Effect of the ERR agonist SLU-PP-915 on polar metabolites in pressure-overloaded mouse heart

Mice underwent transverse aortic constriction, which imposes pressure overload on the left ventricle. For six weeks they were then treated twice daily with SLU-PP-915 or vehicle alone. SLU-PP-915 is a synthetic agonist of the estrogen-related receptors, nuclear receptors that promote mitochondrial biogenesis and fatty acid oxidation in heart muscle. Polar metabolites in whole heart extracts were measured by hydrophilic-interaction LC-MS in negative ion mode.

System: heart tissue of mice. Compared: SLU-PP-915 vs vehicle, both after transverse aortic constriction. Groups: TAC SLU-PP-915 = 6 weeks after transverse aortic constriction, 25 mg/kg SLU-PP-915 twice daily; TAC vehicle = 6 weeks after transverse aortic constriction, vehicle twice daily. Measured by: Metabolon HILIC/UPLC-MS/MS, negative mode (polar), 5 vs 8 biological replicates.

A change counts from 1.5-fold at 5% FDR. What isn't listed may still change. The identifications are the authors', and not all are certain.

Of 104 compounds tested, 5 were higher and 10 lower in “TAC SLU-PP-915” than in “TAC vehicle”.

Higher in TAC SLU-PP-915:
Glucuronic acid: 6.9×; Phosphocreatine: 5.6×; Glycerol 3-phosphate: 3.4×; Gulonic acid (tentative): 2.3×; Mannonic acid (tentative): 2×.

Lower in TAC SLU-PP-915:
3-Hydroxybutyric acid: 17×; 2-Hydroxyheptanoic acid (tentative): 7.9×; 3-Hydroxyisobutyric acid: 7.2×; Tricarballylic acid: 7×; 3,4-Dihydroxybutyric acid: 6.6×; Glutaric acid: 2.8×; Malonic acid: 2.6×; 2,3-Dihydroxy-2-methylbutyric acid: 2.6×; 2,4-Dihydroxybutyric acid: 2.4×; Glycerophosphoethanolamine: 1.7×.

The ketone body 3-hydroxybutyrate falls about 17-fold with treatment, and related short hydroxy acids such as 3,4- and 2,4-dihydroxybutyrate also fall. Glucuronate and gulonate, both products of the uronic acid pathway, rise. Phosphocreatine, the energy reserve that typically declines in pressure-overloaded hearts, is more than fivefold higher in treated hearts.